Title: CE 24:4

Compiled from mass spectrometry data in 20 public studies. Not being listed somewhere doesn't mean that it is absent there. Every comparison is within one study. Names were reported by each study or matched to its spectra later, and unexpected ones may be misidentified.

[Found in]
- blood plasma (Mus musculus) [3 studies]
- liver (Mus musculus) [3 studies]
- blood plasma (Canis lupus familiaris) [1 study]
- 17CM98 cells (Canis lupus familiaris) [1 study]
- Abram cells (Canis lupus familiaris) [1 study]
- Bliley cells (Canis lupus familiaris) [1 study]
- C2 cells (Canis lupus familiaris) [1 study]
- CML6M cells (Canis lupus familiaris) [1 study]
- CMT12 cells (Canis lupus familiaris) [1 study]
- CMT27 cells (Canis lupus familiaris) [1 study]
- CTAC cells (Canis lupus familiaris) [1 study]
- D17 cells (Canis lupus familiaris) [1 study]
- DH82 cells (Canis lupus familiaris) [1 study]
- HMPOS cells (Canis lupus familiaris) [1 study]
- Kinsey cells (Canis lupus familiaris) [1 study]
- Nike cells (Canis lupus familiaris) [1 study]
- OS24 cells (Canis lupus familiaris) [1 study]
- OSA8 cells (Canis lupus familiaris) [1 study]
- SB cells (Canis lupus familiaris) [1 study]
- Tyler1 cells (Canis lupus familiaris) [1 study]
- A375 cells (Homo sapiens) [1 study]
- blood plasma (Homo sapiens) [1 study]
- aortic valve (Homo sapiens) [1 study]
- U2OS cells (Homo sapiens) [1 study]
- Hep3B cells (Homo sapiens) [1 study]
- HT-1080 cells (Homo sapiens) [1 study]
- adrenal gland (Mus musculus) [1 study]
- testis (Mus musculus) [1 study]
- heart (Mus musculus) [1 study]
- mPDAC1 cells (Mus musculus) [1 study]
- pancreatic cancer cells (Mus musculus) [1 study]

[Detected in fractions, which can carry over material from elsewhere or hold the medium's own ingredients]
- kidney cortex, mitochondria (Rattus norvegicus) [1 study]

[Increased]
- fibrotic vs mildly diseased section, in tricuspid aortic valve tissue from female patients with fibro-calcific aortic valve disease: 16× (n=6)
- calcific vs mildly diseased section, in tricuspid aortic valve tissue from female patients with fibro-calcific aortic valve disease: 10× (n=6)
- calcific vs mildly diseased section, in tricuspid aortic valve tissue from male patients with fibro-calcific aortic valve disease: 4.1× (n=8)
- infarct region 24 h after ischemia/reperfusion vs sham control, in left ventricle heart tissue of mice: 11× (n=6)
- infarct region 3 days after ischemia/reperfusion vs sham control, in left ventricle heart tissue of mice: 86× (n=6)
- infarct region 7 days after ischemia/reperfusion vs sham control, in left ventricle heart tissue of mice: 13× (n=6)
- border region 24 h after ischemia/reperfusion vs sham control, in left ventricle heart tissue of mice: 7.1× (n=6)
- border region 3 days after ischemia/reperfusion vs sham control, in left ventricle heart tissue of mice: 75× (n=6)
- dimerizer (8 h) vs untreated, in human U2OS osteosarcoma cells expressing Dmr-PERK: 4.2× (n=3)
- dimerizer (24 h) vs untreated, in human U2OS osteosarcoma cells expressing Dmr-PERK: 9.7× (n=3)

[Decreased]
- lauric acid-rich diet vs normal chow, both with vehicle, in plasma of female mice with experimental autoimmune encephalomyelitis: 8× (n=9)
- streptozotocin-induced diabetes (16 weeks) vs non-diabetic vehicle, in blood plasma of adult male FVB/NJ mice: 1.6× (n=6)
- lipid-depleted vs lipid-replete serum, in RPMI, in KrasG12D; Trp53-null mouse pancreatic ductal adenocarcinoma cells (mPDAC1) cultured in RPMI-1640: 30× (n=3)
- lipid-depleted vs lipid-replete serum, in TIFM, in KrasG12D; Trp53-null mouse pancreatic ductal adenocarcinoma cells (mPDAC1) cultured in TIFM: 3.9× (n=3)
- lipid-depleted vs lipid-replete serum, in TIFM + arginine, in KrasG12D; Trp53-null mouse pancreatic ductal adenocarcinoma cells (mPDAC1) cultured in TIFM supplemented with 1.149 mM arginine: 2.1× (n=3)
- GNB1 siRNA knockdown vs negative control siRNA, in differentiated human subcutaneous adipocytes from cultured primary preadipocytes: 1.9× (n=3)

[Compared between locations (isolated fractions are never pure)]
- infarct vs remote region 3 days after ischemia/reperfusion, in left ventricle heart tissue of mice: 7.8× higher (n=6)
- infarct vs remote region 7 days after ischemia/reperfusion, in left ventricle heart tissue of mice: 9.5× higher (n=6)